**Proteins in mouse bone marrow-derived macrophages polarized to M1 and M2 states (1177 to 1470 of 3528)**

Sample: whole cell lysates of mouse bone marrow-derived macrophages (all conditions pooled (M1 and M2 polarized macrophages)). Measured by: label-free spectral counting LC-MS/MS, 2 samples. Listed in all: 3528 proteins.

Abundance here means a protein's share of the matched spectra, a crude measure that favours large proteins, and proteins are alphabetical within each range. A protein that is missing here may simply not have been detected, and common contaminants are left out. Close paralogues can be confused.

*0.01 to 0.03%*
symbol	protein_name
Abcf2	ATP-binding cassette sub-family F member 2
Abracl	Costars family protein ABRACL
Acadvl	Very long-chain specific acyl-CoA dehydrogenase, mitochondrial
Acap2	Arf-GAP with coiled-coil, ANK repeat and PH domain-containing protein 2
Acat2	Acetyl-CoA acetyltransferase, cytosolic
Actl6a	Actin-like protein 6A
Afg3l2	Mitochondrial inner membrane m-AAA protease component AFG3L2
Agl	Glycogen debranching enzyme
Aimp2	Aminoacyl tRNA synthase complex-interacting multifunctional protein 2
Akr1c13	Aldo-keto reductase family 1 member C13
Aldh3a2	Aldehyde dehydrogenase family 3 member A2
Aldh3b1	Aldehyde dehydrogenase family 3 member B1
Alyref	THO complex subunit 4
Ampd3	AMP deaminase 3
Ap1m1	AP-1 complex subunit mu-1
Apip	Methylthioribulose-1-phosphate dehydratase
Apool	MICOS complex subunit Mic27
Appl1	DCC-interacting protein 13-alpha
Appl2	DCC-interacting protein 13-beta
Arhgap18	Rho GTPase-activating protein 18
Arhgap30	Rho GTPase-activating protein 30
Arhgef6	Rho guanine nucleotide exchange factor 6
Arhgef7	Rho guanine nucleotide exchange factor 7
Arl8b	ADP-ribosylation factor-like protein 8B
Arrb1	Beta-arrestin-1
Arrb2	Beta-arrestin-2
Atp13a1	Endoplasmic reticulum transmembrane helix translocase
Atp5if1	ATPase inhibitor, mitochondrial
Atp6v0d2	V-type proton ATPase subunit d 2
Atp6v1d	V-type proton ATPase subunit D
Atp6v1f	V-type proton ATPase subunit F
Bpnt1	3'(2'),5'-bisphosphate nucleotidase 1
Brox	BRO1 domain-containing protein BROX
Btk	Tyrosine-protein kinase BTK
C1qc	Complement C1q subcomponent subunit C
Camk1	Calcium/calmodulin-dependent protein kinase type 1
Camk2d	Calcium/calmodulin-dependent protein kinase type II subunit delta
Casp3	Caspase-3
Cbr2	Carbonyl reductase [NADPH] 2
Cbr3	Carbonyl reductase [NADPH] 3
Ccar1	Cell division cycle and apoptosis regulator protein 1
Cd44	CD44 antigen
Cdv3	Protein CDV3
Celf2	CUGBP Elav-like family member 2
Cert1	Ceramide transfer protein
Cfp	Properdin
Chchd3	MICOS complex subunit Mic19
Chmp4b	Charged multivesicular body protein 4b
Cltb	Clathrin light chain B
Cnot1	CCR4-NOT transcription complex subunit 1
Cnpy2	Protein canopy homolog 2
Commd3	COMM domain-containing protein 3
Comt	Catechol O-methyltransferase
Copg2	Coatomer subunit gamma-2
Cox5b	Cytochrome c oxidase subunit 5B, mitochondrial
Cox6b1	Cytochrome c oxidase subunit 6B1
Cpsf6	Cleavage and polyadenylation specificity factor subunit 6
Cpt2	Carnitine O-palmitoyltransferase 2, mitochondrial
Crat	Carnitine O-acetyltransferase
Creg1	Protein CREG1
Crip1	Cysteine-rich protein 1
Crkl	Crk-like protein
Csnk2a1	Casein kinase II subunit alpha
Ctsh	Pro-cathepsin H
Cul1	Cullin-1
Cul2	Cullin-2
Cyb5a	Cytochrome b5
Cyba	Cytochrome b-245 light chain
Cyth4	Cytohesin-4
Daglb	Diacylglycerol lipase-beta
Dctn4	Dynactin subunit 4
Ddi2	Protein DDI1 homolog 2
Ddx39a	ATP-dependent RNA helicase DDX39A
Ddx42	ATP-dependent RNA helicase DDX42
Dglucy	D-glutamate cyclase, mitochondrial
Dnajc10	DnaJ homolog subfamily C member 10
Dnmt1	DNA (cytosine-5)-methyltransferase 1
Dock11	Dedicator of cytokinesis protein 11
Dok2	Docking protein 2
Dusp3	Dual specificity protein phosphatase 3
Echs1	Enoyl-CoA hydratase, mitochondrial
Edc4	Enhancer of mRNA-decapping protein 4
Eif2a	Eukaryotic translation initiation factor 2A
Eif3m	Eukaryotic translation initiation factor 3 subunit M
Elob	Elongin-B
Eloc	Elongin-C
Emd	Emerin
Eml2	Echinoderm microtubule-associated protein-like 2
Ephx1	Epoxide hydrolase 1
Erlin2	Erlin-2
Fcgr1	High affinity immunoglobulin gamma Fc receptor I
Fcgr2	Low affinity immunoglobulin gamma Fc region receptor II
Fen1	Flap endonuclease 1
Fhl3	Four and a half LIM domains protein 3
Fth1	Ferritin heavy chain
G3bp2	Ras GTPase-activating protein-binding protein 2
Galk1	Galactokinase
Gas7	Growth arrest-specific protein 7
Gba1	Lysosomal acid glucosylceramidase
Gbp6	Guanylate-binding protein 6
Gbp7	Guanylate-binding protein 7
Gcat	2-amino-3-ketobutyrate coenzyme A ligase, mitochondrial
Gdi1	Rab GDP dissociation inhibitor alpha
Get3	ATPase GET3
Gfus	GDP-L-fucose synthase
Glrx	Glutaredoxin-1
Gm2a	Ganglioside GM2 activator
Gmppb	Mannose-1-phosphate guanylyltransferase catalytic subunit beta
Gnas	Guanine nucleotide-binding protein G(s) subunit alpha isoforms XLas
Gps1	COP9 signalosome complex subunit 1
Grpel1	GrpE protein homolog 1, mitochondrial
Gyg1	Glycogenin-1
H6pd	GDH/6PGL endoplasmic bifunctional protein
Hdac1	Histone deacetylase 1
Hdgf	Hepatoma-derived growth factor
Hectd1	E3 ubiquitin-protein ligase HECTD1
Hnrnpa0	Heterogeneous nuclear ribonucleoprotein A0
Hnrnpul1	Heterogeneous nuclear ribonucleoprotein U-like protein 1
Huwe1	E3 ubiquitin-protein ligase HUWE1
Iah1	Isoamyl acetate-hydrolyzing esterase 1 homolog
Icam1	Intercellular adhesion molecule 1
Ide	Insulin-degrading enzyme
Idh3g	Isocitrate dehydrogenase [NAD] subunit gamma 1, mitochondrial
Idi1	Isopentenyl-diphosphate Delta-isomerase 1
Ifi205a	Interferon-activable protein 205-A
Ifi35	Interferon-induced 35 kDa protein homolog
Igf2r	Cation-independent mannose-6-phosphate receptor
Impa1	Inositol monophosphatase 1
Ipo9	Importin-9
Isyna1	Inositol-3-phosphate synthase 1
Itgav	Integrin alpha-V
Kif13b	Kinesin family member 13B
Kpna3	Importin subunit alpha-4
Lamtor2	Ragulator complex protein LAMTOR2
Lipa	Lysosomal acid lipase/cholesteryl ester hydrolase
Lrrc25	Leucine-rich repeat-containing protein 25
Luc7l2	Putative RNA-binding protein Luc7-like 2
Map7d1	MAP7 domain-containing protein 1
Mapk1	Mitogen-activated protein kinase 1
Mat2a	S-adenosylmethionine synthase isoform type-2
Mat2b	Methionine adenosyltransferase 2 subunit beta
Mavs	Mitochondrial antiviral-signaling protein
Mecr	Enoyl-[acyl-carrier-protein] reductase, mitochondrial
Metap1	Methionine aminopeptidase 1
Mif	Macrophage migration inhibitory factor
Mki67	Proliferation marker protein Ki-67
Msr1	Macrophage scavenger receptor types I and II
Mtm1	Myotubularin
Ndufv1	NADH dehydrogenase [ubiquinone] flavoprotein 1, mitochondrial
Necap2	Adaptin ear-binding coat-associated protein 2
Nedd8	Ubiquitin-like protein NEDD8
Nit1	Deaminated glutathione amidase
Nln	Neurolysin, mitochondrial
Npc1	NPC intracellular cholesterol transporter 1
Nqo2	Ribosyldihydronicotinamide dehydrogenase [quinone]
Nup155	Nuclear pore complex protein Nup155
Nup214	Nuclear pore complex protein Nup214
Ogt	UDP-N-acetylglucosamine--peptide N-acetylglucosaminyltransferase 110 kDa subunit
Osbpl11	Oxysterol-binding protein-related protein 11
Oxr1	Oxidation resistance protein 1
Oxsr1	Serine/threonine-protein kinase OSR1
P2rx4	P2X purinoceptor 4
P4ha1	Prolyl 4-hydroxylase subunit alpha-1
Pacsin2	Protein kinase C and casein kinase substrate in neurons protein 2
Parp9	Protein mono-ADP-ribosyltransferase PARP9
Pcbp2	Poly(rC)-binding protein 2
Pcmt1	Protein-L-isoaspartate(D-aspartate) O-methyltransferase
Pdha1	Pyruvate dehydrogenase E1 component subunit alpha, somatic form, mitochondrial
Pea15	Astrocytic phosphoprotein PEA-15
Pfdn5	Prefoldin subunit 5
Pigs	GPI-anchor transamidase component PIGS
Plod1	Procollagen-lysine,2-oxoglutarate 5-dioxygenase 1
Plpbp	Pyridoxal phosphate homeostasis protein
Pmm2	Phosphomannomutase 2
Pmpcb	Mitochondrial-processing peptidase subunit beta
Polr2b	DNA-directed RNA polymerase II subunit RPB2
Ppa1	Inorganic pyrophosphatase
Ppp1r12c	Protein phosphatase 1 regulatory subunit 12C
Ppp1r21	Protein phosphatase 1 regulatory subunit 21
Ppp3ca	Protein phosphatase 3 catalytic subunit alpha
Ppp4r1	Serine/threonine-protein phosphatase 4 regulatory subunit 1
Prdx3	Thioredoxin-dependent peroxide reductase, mitochondrial
Prkcb	Protein kinase C beta type
Prpf40a	Pre-mRNA-processing factor 40 homolog A
Prpf6	Pre-mRNA-processing factor 6
Prpsap2	Phosphoribosyl pyrophosphate synthase-associated protein 2
Prune1	Exopolyphosphatase PRUNE1
Psmb6	Proteasome subunit beta type-6
Psmd4	26S proteasome non-ATPase regulatory subunit 4
Ptges3	Prostaglandin E synthase 3
Ptgs2	Prostaglandin G/H synthase 2
Purb	Transcriptional regulator protein Pur-beta
Pxn	Paxillin
Rab32	Ras-related protein Rab-32
Rab5a	Ras-related protein Rab-5A
Rab5b	Ras-related protein Rab-5B
Rab8b	Ras-related protein Rab-8B
Rac2	Ras-related C3 botulinum toxin substrate 2
Rala	Ras-related protein Ral-A
Ranbp1	Ran-specific GTPase-activating protein
Ranbp10	Ran-binding protein 10
Ranbp3	Ran-binding protein 3
Rap2b	Ras-related protein Rap-2b
Rasa1	Ras GTPase-activating protein 1
Rnmt	mRNA cap guanine-N(7) methyltransferase
Rpa1	Replication protein A 70 kDa DNA-binding subunit
Rpl14	Large ribosomal subunit protein eL14
Rpl18	Large ribosomal subunit protein eL18
Rpl18a	Large ribosomal subunit protein eL20
Rpl21	Large ribosomal subunit protein eL21
Rpl22	Large ribosomal subunit protein eL22
Rpl24	Large ribosomal subunit protein eL24
Rpl27a	Large ribosomal subunit protein uL15
Rps25	Small ribosomal subunit protein eS25
Rps26	Small ribosomal subunit protein eS26
Rsl1d1	Ribosomal L1 domain-containing protein 1
Rtn3	Reticulon-3
Rufy1	RUN and FYVE domain-containing protein 1
Sap18	Histone deacetylase complex subunit SAP18
Sar1b	Small COPII coat GTPase SAR1B
Sart3	Spliceosome associated factor 3, U4/U6 recycling protein
Sec23ip	SEC23-interacting protein
Sec24d	SEC24 homolog D, COPII coat complex component
Selenbp1	Methanethiol oxidase
Sephs1	Selenide, water dikinase 1
Septin8	Septin-8
Set	Protein SET
Sgta	Small glutamine-rich tetratricopeptide repeat-containing protein alpha
Sh3bp1	SH3 domain-binding protein 1
Sirt2	NAD-dependent protein deacetylase sirtuin-2
Skp1	S-phase kinase-associated protein 1
Slc25a1	Tricarboxylate transport protein, mitochondrial
Smchd1	Structural maintenance of chromosomes flexible hinge domain-containing protein 1
Sms	Spermine synthase
Smu1	WD40 repeat-containing protein SMU1
Snrnp40	U5 small nuclear ribonucleoprotein 40 kDa protein
Snrpa1	U2 small nuclear ribonucleoprotein A'
Snrpb	Small nuclear ribonucleoprotein-associated protein B
Snrpd1	Small nuclear ribonucleoprotein Sm D1
Snrpd2	Small nuclear ribonucleoprotein Sm D2
Snrpd3	Small nuclear ribonucleoprotein Sm D3
Snw1	SNW domain-containing protein 1
Snx4	Sorting nexin-4
Soat1	Sterol O-acyltransferase 1
Sp100	Nuclear autoantigen Sp-100
Sphk2	Sphingosine kinase 2
Sptlc2	Serine palmitoyltransferase 2
Srp72	Signal recognition particle subunit SRP72
Srsf2	Serine/arginine-rich splicing factor 2
Srsf7	Serine/arginine-rich splicing factor 7
Stat5a	Signal transducer and activator of transcription 5A
Stk24	Serine/threonine-protein kinase 24
Stoml2	Stomatin-like protein 2, mitochondrial
Sts	Steryl-sulfatase
Stx7	Syntaxin-7
Suclg2	Succinate--CoA ligase [GDP-forming] subunit beta, mitochondrial
Supt5h	Transcription elongation factor SPT5
Tap1	Antigen peptide transporter 1
Tbc1d15	TBC1 domain family member 15
Tbcd	Tubulin-specific chaperone D
Tbxas1	Thromboxane-A synthase
Thoc2	THO complex subunit 2
Thop1	Thimet oligopeptidase
Thumpd1	THUMP domain-containing protein 1
Tm9sf3	Transmembrane 9 superfamily member 3
Tm9sf4	Transmembrane 9 superfamily member 4
Tmed4	Transmembrane emp24 domain-containing protein 4
Tmx3	Protein disulfide-isomerase TMX3
Tomm70	Mitochondrial import receptor subunit TOM70
Tor3a	Torsin-3A
Trappc11	Trafficking protein particle complex subunit 11
Trex1	Three-prime repair exonuclease 1
Tsn	Translin
U2surp	U2 snRNP-associated SURP motif-containing protein
Uba3	NEDD8-activating enzyme E1 catalytic subunit
Ube2z	Ubiquitin-conjugating enzyme E2 Z
Ubxn1	UBX domain-containing protein 1
Uchl1	Ubiquitin carboxyl-terminal hydrolase isozyme L1
Umps	Uridine 5'-monophosphate synthase
Uqcrfs1	Cytochrome b-c1 complex subunit Rieske, mitochondrial
Vamp3	Vesicle-associated membrane protein 3
Vps11	Vacuolar protein sorting-associated protein 11 homolog
Vps26b	Vacuolar protein sorting-associated protein 26B
Vps26c	Vacuolar protein sorting-associated protein 26C
Vps35l	VPS35 endosomal protein-sorting factor-like
Vps39	Vam6/Vps39-like protein
Vps45	Vacuolar protein sorting-associated protein 45
Vta1	Vacuolar protein sorting-associated protein VTA1 homolog
Wasf2	Actin-binding protein WASF2
Washc5	WASH complex subunit 5
Wdr91	WD repeat-containing protein 91
Ykt6	Synaptobrevin homolog YKT6
Zcchc8	Zinc finger CCHC domain-containing protein 8
Zeb2	Zinc finger E-box-binding homeobox 2